**Programmed cell death 6 (PDCD6), Equus caballus [A0A9L0RZ59]**

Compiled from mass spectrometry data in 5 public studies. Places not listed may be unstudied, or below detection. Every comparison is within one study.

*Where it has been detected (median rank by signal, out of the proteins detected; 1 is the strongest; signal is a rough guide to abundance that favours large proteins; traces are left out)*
- articular cartilage [no. 420 of 3000 (1 study)]
- endometrium [no. 550 of 2000 (1 study)]
- superficial digital flexor tendon [no. 960 of 4600 (1 study)]
- myofibroblasts [no. 820 of 3200 (1 study)]
- deep digital flexor tendon [no. 900 of 3900 (1 study)]
- common digital extensor tendon [no. 1300 of 3800 (1 study)]
- left ventricle [no. 1700 of 4500 (1 study)]
- right atrium [no. 1800 of 4800 (1 study)]
- right ventricle [no. 2000 of 4600 (1 study)]
- left atrium [no. 2000 of 4500 (1 study)]

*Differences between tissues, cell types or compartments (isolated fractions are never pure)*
- Equus caballus | deep digital flexor tendon vs common digital extensor tendon | 1.6-fold higher (n=19)
- Equus caballus | superficial digital flexor tendon vs common digital extensor tendon | 1.6-fold higher (n=19)